== OTUB1 Ubiquitin thioesterase in Gallus gallus [A0A1D5NTA0] ==

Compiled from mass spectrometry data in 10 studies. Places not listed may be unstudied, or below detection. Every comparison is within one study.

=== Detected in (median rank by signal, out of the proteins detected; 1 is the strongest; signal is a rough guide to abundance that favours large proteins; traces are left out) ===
• midbrain	#290 of 5800 (1 study)
• brain	#390 of 6300 (1 study)
• DT40 cells	#510 of 5100 (2 studies, 490 to 520)
• skeletal muscle	#250 of 1000 (1 study)
• chondrogenic micromass culture	#850 of 5900 (1 study)
• liver	#770 of 3300 (2 studies, 290 to 1200)
• embryonic fibroblasts	#760 of 2300 (1 study)
• breast muscle	#800 of 1300 (1 study)
• bursa of Fabricius (Gallus gallus with Reticuloendotheliosis virus)	#2800 of 5600 (1 study)

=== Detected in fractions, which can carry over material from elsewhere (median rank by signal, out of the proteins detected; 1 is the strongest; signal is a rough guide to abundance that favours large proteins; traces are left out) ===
• DT40 cells, chromatin	#430 of 4200 (1 study)

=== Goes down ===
• day 15 vs day 1 of chondrogenic culture — chondrogenic micromass cultures from chicken embryonic limb bud chondroprogenitor cells — 2.4x (n=3)
• day 6 vs day 1 of chondrogenic culture — chondrogenic micromass cultures from chicken embryonic limb bud chondroprogenitor cells — 1.8x (n=3)